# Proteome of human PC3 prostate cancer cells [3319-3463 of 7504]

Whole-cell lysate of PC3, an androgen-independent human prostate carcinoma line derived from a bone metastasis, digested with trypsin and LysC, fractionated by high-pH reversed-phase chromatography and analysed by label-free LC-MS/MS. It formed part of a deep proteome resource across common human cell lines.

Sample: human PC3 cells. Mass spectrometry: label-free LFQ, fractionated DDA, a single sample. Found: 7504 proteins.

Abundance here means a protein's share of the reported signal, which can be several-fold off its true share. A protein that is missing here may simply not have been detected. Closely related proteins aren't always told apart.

Rank	Gene	Protein id	Share (ppm)
3319	DRAP1	Q14919	26
3320	YIPF6	Q96EC8	26
3321	NDUFS6	O75380	26
3322	HMGA2	P52926	26
3323	QRICH1	Q2TAL8	26
3324	SLC35B2	Q8TB61	26
3325	NDUFB5	O43674	26
3326	MRPS14	O60783	26
3327	USP4	Q13107	26
3328	NAA30	Q147X3	26
3329	SYNM	O15061	26
3330	ABRAXAS2	Q15018	26
3331	CMTR1	Q8N1G2	26
3332	TMEM9	Q9P0T7	26
3333	SHARPIN	Q9H0F6	26
3334	DSG2	Q14126	26
3335	DCTN6	O00399	26
3336	CDC23	Q9UJX2	26
3337	TTI1	O43156	26
3338	DDI2	Q5TDH0	26
3339	XPO4	Q9C0E2	26
3340	ZGPAT	Q8N5A5	26
3341	COG5	Q9UP83	26
3342	NECAP2	Q9NVZ3	26
3343	CRYL1	Q9Y2S2	25
3344	GM2A	P17900	25
3345	NOL7	Q9UMY1	25
3346	CEP41	Q9BYV8	25
3347	TRADD	Q15628	25
3348	MRPS24	Q96EL2	25
3349	ABCD1	P33897	25
3350	LGALSL	Q3ZCW2	25
3351	IGFBP3	P17936	25
3352	JUNB	P17275	25
3353	SMNDC1	O75940	25
3354	STAMBP	O95630	25
3355	CYP27A1	Q02318	25
3356	SPECC1	Q5M775	25
3357	ZNF557	Q8N988	25
3358	PHACTR4	Q8IZ21	25
3359	Q59FZ8	Q59FZ8	25
3360	ITPRID2	P28290	25
3361	NDUFC2/NDUFC2-KCTD14	O95298	25
3362	STK4	Q13043	25
3363	MRPS17	Q9Y2R5	25
3364	ADD3	Q9UEY8	25
3365	ATG2A	Q2TAZ0	25
3366	CALCOCO2	Q13137	25
3367	CANT1	Q8WVQ1	25
3368	FAM114A2	Q9NRY5	25
3369	CD99	P14209	25
3370	PPOX	P50336	25
3371	ATP6V1D	Q9Y5K8	25
3372	NDUFA3	O95167	25
3373	NIPSNAP3A	Q9UFN0	25
3374	IDI1	Q13907	25
3375	MGAT2	Q10469	25
3376	EEFSEC	P57772	25
3377	RB1	P06400	25
3378	CASP3	P42574	25
3379	WDR6	Q9NNW5	25
3380	PACS1	Q6VY07	25
3381	PYCARD	Q9ULZ3	25
3382	AGPAT5	Q9NUQ2	25
3383	TFB1M	Q8WVM0	25
3384	DGKA	P23743	25
3385	OTULINL	Q9NUU6	25
3386	NFIC	P08651	25
3387	CAMK1	Q14012	25
3388	F11R	Q9Y624	25
3389	IBA57	Q5T440	25
3390	ACP2	P11117	25
3391	CCDC12	Q8WUD4	25
3392	SLC25A20	O43772	25
3393	CAPN7	Q9Y6W3	25
3394	LRRC8E	Q6NSJ5	25
3395	ATP6V1H	Q9UI12	25
3396	INTS6	Q9UL03	25
3397	KYAT3	Q6YP21	25
3398	CWC22	Q9HCG8	25
3399	RAB3D	O95716	25
3400	MGME1	Q9BQP7	25
3401	TMEM201	Q5SNT2	25
3402	OSBPL3	Q9H4L5	24
3403	BCAM	P50895	24
3404	CERT1	Q9Y5P4	24
3405	A0A1W2PRB8	A0A1W2PRB8	24
3406	ATP6AP1	Q15904	24
3407	DIS3L2	Q8IYB7	24
3408	CNNM3	Q8NE01	24
3409	KIAA1671	Q9BY89	24
3410	NHP2	Q9NX24	24
3411	RNF214	Q8ND24	24
3412	PTPRK	Q86WJ2	24
3413	AARSD1	Q9BTE6	24
3414	NADSYN1	Q6IA69	24
3415	PPP1R21	Q6ZMI0	24
3416	CTTNBP2NL	Q9P2B4	24
3417	PAK1IP1	Q9NWT1	24
3418	RAB27B	O00194	24
3419	KNOP1	Q1ED39	24
3420	XPC	Q01831	24
3421	DCXR	Q7Z4W1	24
3422	CST3	P01034	24
3423	MED1	Q15648	24
3424	PPWD1	Q96BP3	24
3425	SERINC1	Q9NRX5	24
3426	PCID2	Q5JVF3	24
3427	SPTLC2	O15270	24
3428	ACTR1B	P42025	24
3429	BET1	O15155	24
3430	SMAD1	Q15797	24
3431	QSOX1	O00391	24
3432	ZFP91	Q96JP5	24
3433	SBNO1	A3KN83	24
3434	SMAP1	Q8IYB5	24
3435	NCBP3	Q53F19	24
3436	DAG1	Q14118	24
3437	RTKN	Q9BST9	24
3438	ELMOD2	Q8IZ81	24
3439	C9orf78	Q9NZ63	24
3440	TRIM26	Q12899	24
3441	MAD2L1	Q13257	24
3442	ISOC2	Q96AB3	24
3443	MTPAP	Q9NVV4	24
3444	RANBP6	O60518	24
3445	CNOT9	Q92600	24
3446	PHPT1	Q9NRX4	24
3447	RBCK1	Q9BYM8	24
3448	EHMT1	Q9H9B1	24
3449	RAB23	Q9ULC3	24
3450	RNF181	Q9P0P0	24
3451	TUBGCP4	Q9UGJ1	24
3452	SSU72	Q9NP77	24
3453	HELZ	P42694	24
3454	GULP1	Q9UBP9	24
3455	PUS1	G8JLB3	24
3456	CDC42EP4	Q9H3Q1	24
3457	UBXN6	Q9BZV1	24
3458	MRPS18A	Q9NVS2	24
3459	ISCU	Q9H1K1	24
3460	NBN	O60934	24
3461	CBX8	Q9HC52	24
3462	TLK2	Q86UE8	24
3463	RPS6KB2	Q9UBS0	24